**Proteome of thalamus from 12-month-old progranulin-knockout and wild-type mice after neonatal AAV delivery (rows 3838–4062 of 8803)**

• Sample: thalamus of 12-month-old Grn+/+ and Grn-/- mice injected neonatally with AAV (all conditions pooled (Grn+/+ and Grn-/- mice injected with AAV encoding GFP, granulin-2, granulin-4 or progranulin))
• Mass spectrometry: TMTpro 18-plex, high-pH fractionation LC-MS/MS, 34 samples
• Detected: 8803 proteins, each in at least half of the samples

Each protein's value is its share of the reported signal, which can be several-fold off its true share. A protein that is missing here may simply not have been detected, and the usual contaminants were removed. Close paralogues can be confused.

Cstf2 (BetaCstF-64 variant 3): 48 ppm; Tacc2 (Transforming acidic coiled-coil-containing protein 2): 48 ppm; Arglu1 (Arginine and glutamate-rich protein 1): 48 ppm; Endou (Uridylate-specific endoribonuclease): 48 ppm; Tmem106b (Transmembrane protein 106B): 48 ppm; Cdr2l (Cerebellar degeneration-related protein 2-like): 48 ppm; Kcnt1 (Potassium channel subfamily T member 1): 48 ppm; Ccm2 (Cerebral cavernous malformations protein 2 homolog): 48 ppm.
Emd (Emerin): 48 ppm; Glrx5 (Glutaredoxin-related protein 5, mitochondrial): 48 ppm; Fam81a (Protein FAM81A): 48 ppm; Gdpgp1 (GDP-D-glucose phosphorylase 1): 48 ppm; Cobll1 (Cordon-bleu protein-like 1): 48 ppm; Luc7l2 (Putative RNA-binding protein Luc7-like 2): 48 ppm; Ttyh3 (Protein tweety homolog 3): 48 ppm; Ythdc2 (3'-5' RNA helicase YTHDC2): 48 ppm.
Ankrd28 (Serine/threonine-protein phosphatase 6 regulatory ankyrin repeat subunit A): 48 ppm; Dcakd (Dephospho-CoA kinase domain-containing protein): 48 ppm; Mrpl41 (Large ribosomal subunit protein mL41): 48 ppm; Thumpd3 (tRNA (guanine(6)-N(2))-methyltransferase THUMP3): 48 ppm; Sdhd (Succinate dehydrogenase [ubiquinone] cytochrome b small subunit, mitochondrial): 48 ppm; 2900026A02Rik (RIKEN cDNA 2900026A02 gene): 48 ppm; Eefsec (Selenocysteine-specific elongation factor): 48 ppm; Klhl22 (Kelch-like protein 22): 48 ppm.
Prex2 (Phosphatidylinositol 3,4,5-trisphosphate-dependent Rac exchanger 2 protein): 48 ppm; Scpep1 (Carboxypeptidase): 48 ppm; Pcyt1b (Choline-phosphate cytidylyltransferase B): 48 ppm; Phactr2 (Phosphatase and actin regulator): 48 ppm; Mcrip1 (Mapk-regulated corepressor-interacting protein 1): 48 ppm; Bud31 (Protein BUD31 homolog): 47 ppm; Cox7b (Cytochrome c oxidase subunit 7B, mitochondrial): 47 ppm; Osbpl9 (Oxysterol-binding protein): 47 ppm.
Zfp326 (Zinc finger protein 326): 47 ppm; Shfl (Shiftless antiviral inhibitor of ribosomal frameshifting protein homolog): 47 ppm; Hdhd5 (Haloacid dehalogenase-like hydrolase domain-containing 5): 47 ppm; Snx17 (Sorting nexin-17): 47 ppm; Smarce1 (SWI/SNF-related matrix-associated actin-dependent regulator of chromatin subfamily E member 1): 47 ppm; Mrpl24 (Large ribosomal subunit protein uL24m): 47 ppm; Nipsnap3b (Protein NipSnap homolog 3B): 47 ppm; Col1a1 (Collagen alpha-1(I) chain): 47 ppm.
Tmem245 (Transmembrane protein 245): 47 ppm; Mical1 ([F-actin]-monooxygenase MICAL1): 47 ppm; Psd (PH and SEC7 domain-containing protein 1): 47 ppm; Cacng8 (Voltage-dependent calcium channel gamma-8 subunit): 47 ppm; Chn2 (Chimaerin): 47 ppm; Coa3 (Cytochrome c oxidase assembly factor 3 homolog, mitochondrial): 47 ppm; Eif2b2 (Translation initiation factor eIF2B subunit beta): 47 ppm; Acox3 (Acyl-coenzyme A oxidase): 47 ppm.
Stx5 (Syntaxin-5): 47 ppm; Gng4 (Guanine nucleotide-binding protein G(I)/G(S)/G(O) subunit gamma-4): 47 ppm; Eif3k (Eukaryotic translation initiation factor 3 subunit K): 47 ppm; Fastkd2 (FAST kinase domain-containing protein 2, mitochondrial): 47 ppm; Cops7b (COP9 signalosome complex subunit 7b): 47 ppm; Cntfr (Ciliary neurotrophic factor receptor subunit alpha): 47 ppm; Vldlr (Very low-density lipoprotein receptor): 47 ppm; Stard10 (START domain-containing protein 10): 47 ppm.
Slc14a1 (Urea transporter 1): 47 ppm; Gstt1 (Glutathione S-transferase theta-1): 47 ppm; Anpep (Aminopeptidase N): 47 ppm; Acbd5 (Acyl-CoA-binding domain-containing protein 5): 47 ppm; Smyd5 (Protein-lysine N-trimethyltransferase SMYD5): 47 ppm; Kif3c (Kinesin-like protein): 47 ppm; Ppp1r1a (Protein phosphatase 1 regulatory subunit 1A): 47 ppm; Sympk (Symplekin): 47 ppm.
Nt5c1a (Cytosolic 5'-nucleotidase 1A): 47 ppm; Dennd10 (DENN domain-containing protein 10): 47 ppm; Mindy1 (Ubiquitin carboxyl-terminal hydrolase MINDY-1): 47 ppm; Mtfp1 (Uncharacterized protein): 47 ppm; Fam210a (Protein FAM210A): 47 ppm; Xkr4 (XK-related protein 4): 47 ppm; Cog3 (Conserved oligomeric Golgi complex subunit 3): 46 ppm; mKIAA1021 (Phospholipid-transporting ATPase): 46 ppm.
Ncor2 (Nuclear receptor corepressor 2): 46 ppm; Ube2j1 (Ubiquitin-conjugating enzyme E2 J1): 46 ppm; Zfr2 (Zinc finger RNA-binding protein 2): 46 ppm; Ndufa11 (NADH dehydrogenase [ubiquinone] 1 alpha subcomplex subunit 11): 46 ppm; Clcn4 (Chloride channel protein): 46 ppm; Ogfod1 (Prolyl 3-hydroxylase OGFOD1): 46 ppm; Lysmd1 (LysM and putative peptidoglycan-binding domain-containing protein 1): 46 ppm; Crppa (D-ribitol-5-phosphate cytidylyltransferase): 46 ppm.
Srsf5 (Serine/arginine-rich splicing factor 5): 46 ppm; Pcbd2 (Pterin-4-alpha-carbinolamine dehydratase 2): 46 ppm; Rae1 (mRNA export factor): 46 ppm; Fkbp1a (Peptidyl-prolyl cis-trans isomerase FKBP1A): 46 ppm; Sra1 (Steroid receptor RNA activator 1): 46 ppm; Prpf4 (U4/U6 small nuclear ribonucleoprotein Prp4): 46 ppm; Nptx2 (Neuronal pentraxin-2): 46 ppm; Ndufaf3 (NADH dehydrogenase [ubiquinone] 1 alpha subcomplex assembly factor 3): 46 ppm.
Rasa2 (Ras GTPase-activating protein 2): 46 ppm; Mettl13 (eEF1A lysine and N-terminal methyltransferase): 46 ppm; Cdc37l1 (Hsp90 co-chaperone Cdc37-like 1): 46 ppm; Bola2 (BolA-like protein 2): 46 ppm; Tbl1xr1 (F-box-like/WD repeat-containing protein TBL1XR1): 46 ppm; Cyb5r4 (Cytochrome b5 reductase 4): 46 ppm; Entpd2 (Ectonucleoside triphosphate diphosphohydrolase 2): 46 ppm; Eif1a (Eukaryotic translation initiation factor 1A): 46 ppm.
mKIAA0024 (MKIAA0024 protein): 46 ppm; Dnmt1 (DNA (cytosine-5)-methyltransferase): 46 ppm; Tiam1 (Rho guanine nucleotide exchange factor TIAM1): 46 ppm; Ssbp1 (Single-stranded DNA binding protein 1): 46 ppm; Il33 (Interleukin-33): 46 ppm; Slc39a7 (Zinc transporter SLC39A7): 46 ppm; Hmbs (Porphobilinogen deaminase): 46 ppm; Reep1 (Receptor expression-enhancing protein 1): 45 ppm.
Wdr54 (WD repeat-containing protein 54): 45 ppm; Cog6 (Conserved oligomeric Golgi complex subunit 6): 45 ppm; Pcdh19 (Protocadherin-19): 45 ppm; Plxna2 (Plexin-A2): 45 ppm; Celsr2 (Cadherin EGF LAG seven-pass G-type receptor 2): 45 ppm; Tra2a (Transformer-2 protein homolog alpha): 45 ppm; Psme3 (Proteasome activator complex subunit 3): 45 ppm; Ppp1r14a (Protein phosphatase 1 regulatory subunit 14A): 45 ppm.
Diablo (Diablo IAP-binding mitochondrial protein): 45 ppm; Selenom (Selenoprotein M): 45 ppm; Pde12 (2',5'-phosphodiesterase 12): 45 ppm; Cars2 (Probable cysteine--tRNA ligase, mitochondrial): 45 ppm; Gigyf1 (GRB10-interacting GYF protein 1): 45 ppm; Bltp2 (Bridge-like lipid transfer protein family member 2): 45 ppm; Sgpl1 (Sphingosine-1-phosphate lyase 1): 45 ppm; Nudt16 (U8 snoRNA-decapping enzyme): 45 ppm.
Tcf25 (Ribosome quality control complex subunit TCF25): 45 ppm; Cyb5a (Cytochrome b5): 45 ppm; Zc3h18 (Zinc finger CCCH domain-containing protein 18): 45 ppm; Miga1 (Mitoguardin 1): 45 ppm; C9orf72 (Guanine nucleotide exchange factor C9orf72 homolog): 45 ppm; Dus3l (tRNA-dihydrouridine(47) synthase): 45 ppm; Mvk (Mevalonate kinase): 45 ppm; Cd99l2 (CD99 antigen-like protein 2): 45 ppm.
Thyn1 (Thymocyte nuclear protein 1): 45 ppm; Xrn1 (5'-3' exoribonuclease 1): 45 ppm; Ano10 (Anoctamin-10): 45 ppm; Ift22 (Intraflagellar transport protein 22 homolog): 45 ppm; Tmem163 (Transmembrane protein 163): 45 ppm; Tmem94 (Transmembrane protein 94): 45 ppm; Lclat1 (Lysocardiolipin acyltransferase 1): 45 ppm; Daglb (Diacylglycerol lipase-beta): 45 ppm.
Rtkn (Rhotekin): 45 ppm; Megf9 (Multiple epidermal growth factor-like domains protein 9): 45 ppm; Snrnp40 (U5 small nuclear ribonucleoprotein 40 kDa protein): 45 ppm; Pcmtd1 (Protein-L-isoaspartate O-methyltransferase domain-containing protein 1): 45 ppm; Chmp6 (Charged multivesicular body protein 6): 45 ppm; Wdr81 (WD repeat-containing protein 81): 44 ppm; Nup62 (Nsp1_C domain-containing protein): 44 ppm; 4833439L19Rik (RIKEN cDNA 4833439L19 gene): 44 ppm.
Ccs (Copper chaperone for superoxide dismutase): 44 ppm; Pnkd (Probable thioesterase PNKD): 44 ppm; Capn7 (Calpain-7): 44 ppm; Rbm22 (Pre-mRNA-splicing factor RBM22): 44 ppm; Lsm2 (U6 snRNA-associated Sm-like protein LSm2): 44 ppm; Ptk7 (Inactive tyrosine-protein kinase 7): 44 ppm; Akap1 (A-kinase anchor protein 1, mitochondrial): 44 ppm; Tma7 (Translation machinery-associated protein 7): 44 ppm.
Rpl37 (Large ribosomal subunit protein eL37): 44 ppm; Gabarapl1 (Gamma-aminobutyric acid receptor-associated protein-like 1): 44 ppm; S1pr1 (Sphingosine 1-phosphate receptor 1): 44 ppm; Psme2 (Proteasome activator complex subunit 2): 44 ppm; Fbxo3 (F-box only protein 3): 44 ppm; Rpl38 (Large ribosomal subunit protein eL38): 44 ppm; Snx18 (Sorting nexin): 44 ppm; Scly (Selenocysteine lyase): 44 ppm.
Ca14 (Carbonic anhydrase 14): 44 ppm; Mrpl1 (Large ribosomal subunit protein uL1m): 44 ppm; Lhpp (Phospholysine phosphohistidine inorganic pyrophosphate phosphatase): 44 ppm; Fn1 (Fibronectin): 44 ppm; Selenof (Selenoprotein F): 44 ppm; Tigar (Fructose-2,6-bisphosphatase TIGAR): 44 ppm; Ppcs (Phosphopantothenate--cysteine ligase): 44 ppm; Cpped1 (Serine/threonine-protein phosphatase CPPED1): 44 ppm.
Pi4kb (Phosphatidylinositol 4-kinase beta): 44 ppm; Xpnpep3 (Xaa-Pro aminopeptidase 3): 44 ppm; Sptlc2 (Serine palmitoyltransferase 2): 44 ppm; Tmcc1 (Transmembrane and coiled-coil domains protein 1): 44 ppm; Gjc3 (Gap junction gamma-3 protein): 44 ppm; Thtpa (Thiamine-triphosphatase): 43 ppm; Pbxip1 (Pre-B-cell leukemia transcription factor-interacting protein 1): 43 ppm; Lias (Lipoyl synthase, mitochondrial): 43 ppm.
Hscb (Iron-sulfur cluster co-chaperone protein HscB): 43 ppm; Scn4b (Sodium channel regulatory subunit beta-4): 43 ppm; Gar1 (H/ACA ribonucleoprotein complex subunit): 43 ppm; Myg1 (MYG1 exonuclease): 43 ppm; Hacd2 (Very-long-chain (3R)-3-hydroxyacyl-CoA dehydratase 2): 43 ppm; Fxyd6 (FXYD domain-containing ion transport regulator 6): 43 ppm; Mrpl17 (Large ribosomal subunit protein bL17m): 43 ppm; Olfm2 (Noelin-2): 43 ppm.
Creld2 (Protein disulfide isomerase Creld2): 43 ppm; Mib2 (Mib2 protein): 43 ppm; Iah1 (Isoamyl acetate-hydrolyzing esterase 1 homolog): 43 ppm; Ddx21 (Nucleolar RNA helicase 2): 43 ppm; Ccdc50 (Coiled-coil domain-containing protein 50): 43 ppm; Aif1 (Ionized calcium binding adapter molecule 1): 43 ppm; Uck1 (Uridine-cytidine kinase 1): 43 ppm; Spock1 (Testican-1): 43 ppm.
Pofut2 (Uncharacterized protein): 43 ppm; Pja1 (RING-type domain-containing protein): 43 ppm; Miga2 (Mitoguardin 2): 43 ppm; Rcsd1 (CapZ-interacting protein): 43 ppm; Chrna4 (Neuronal acetylcholine receptor subunit alpha-4): 43 ppm; Cyb5b (Cytochrome b5 heme-binding domain-containing protein): 43 ppm; Grk3 (G protein-coupled receptor kinase 3): 43 ppm; Ptgds (Prostaglandin-H2 D-isomerase): 43 ppm.
Opalin (Opalin): 43 ppm; Ndufb1 (NADH dehydrogenase [ubiquinone] 1 beta subcomplex subunit 1): 43 ppm; Aamp (Angio-associated migratory protein): 43 ppm; Ldah (Lipid droplet-associated hydrolase): 43 ppm; Odr4 (Protein odr-4 homolog): 43 ppm; Upf3b (UPF3 regulator of nonsense transcripts homolog B (yeast)): 43 ppm; Ppm1l (Protein phosphatase 1L): 43 ppm; Sorcs1 (VPS10 domain-containing receptor SorCS1): 43 ppm.
Gng7 (Guanine nucleotide-binding protein G(I)/G(S)/G(O) subunit gamma-7): 43 ppm; Os9 (Protein OS-9): 43 ppm; Focad (Focadhesin): 43 ppm; 5730455P16Rik (RIKEN cDNA 5730455P16 gene): 43 ppm; Arid1a (AT-rich interactive domain-containing protein 1A): 43 ppm; Tns3 (Tensin-3): 43 ppm; Ap3s2 (Adaptor-related protein complex 3, sigma 2 subunit): 43 ppm; Smad2 (Mothers against decapentaplegic homolog 2): 43 ppm.
Zfyve19 (Abscission/NoCut checkpoint regulator): 43 ppm; Dap3 (28S ribosomal protein S29, mitochondrial): 43 ppm; Tle4 (Uncharacterized protein): 42 ppm; Rpl27a (Large ribosomal subunit protein uL15): 42 ppm; Ptprj (Receptor-type tyrosine-protein phosphatase eta): 42 ppm; Dnajc19 (Mitochondrial import inner membrane translocase subunit TIM14): 42 ppm; Strada (STE20-related kinase adapter protein alpha): 42 ppm; Mrpl15 (Large ribosomal subunit protein uL15m): 42 ppm.
Sypl (Synaptophysin-like protein): 42 ppm.